# MYEF2 Uncharacterized protein in Gallus gallus

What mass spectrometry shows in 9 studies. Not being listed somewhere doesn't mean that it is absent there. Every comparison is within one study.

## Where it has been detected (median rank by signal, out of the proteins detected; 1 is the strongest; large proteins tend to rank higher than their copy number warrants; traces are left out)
- bursa of Fabricius (Gallus gallus with Reticuloendotheliosis virus) [#480 of 5600 (1 study)]
- midbrain [#530 of 5800 (1 study)]
- chondrogenic micromass culture [#640 of 5900 (1 study)]
- brain [#750 of 6300 (1 study)]
- skeletal muscle [#660 of 1000 (1 study)]
- DT40 cells [#1700 of 5100 (2 studies, 1400 to 2000)]
- liver [#2000 of 5300 (1 study)]

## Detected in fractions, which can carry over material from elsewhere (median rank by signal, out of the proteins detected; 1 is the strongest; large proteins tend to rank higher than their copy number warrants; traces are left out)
- DT40 cells, chromatin [#190 of 4200 (1 study)]

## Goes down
- day 15 vs day 1 of chondrogenic culture — chondrogenic micromass cultures from chicken embryonic limb bud chondroprogenitor cells — 2.6-fold (n=3)
- day 6 vs day 1 of chondrogenic culture — chondrogenic micromass cultures from chicken embryonic limb bud chondroprogenitor cells — 1.9-fold (n=3)

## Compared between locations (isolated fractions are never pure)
- migrasomes (collagen) vs cell body — Gallus gallus embryo cells — 2.6-fold lower (n=3)
- migrasomes (trypsin) vs cell body — Gallus gallus embryo cells — 2.7-fold lower (n=2)